## Cavia porcellus IAH1, SGNH_hydro domain-containing protein [H0VIW3]

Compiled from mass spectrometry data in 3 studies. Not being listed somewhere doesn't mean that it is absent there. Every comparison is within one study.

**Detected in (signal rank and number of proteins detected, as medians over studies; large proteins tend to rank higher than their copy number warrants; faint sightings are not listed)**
cochlea — rank 790 of 1300 (1 study)
choroid — rank 1900 of 6700 (1 study)
retina — rank 2800 of 6600 (1 study)
sclera — rank 3400 of 6100 (1 study)

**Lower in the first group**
aortic constriction plus isoproterenol heart failure vs sham control, in left ventricle free wall of guinea pig hearts: 1.3-fold (n=4)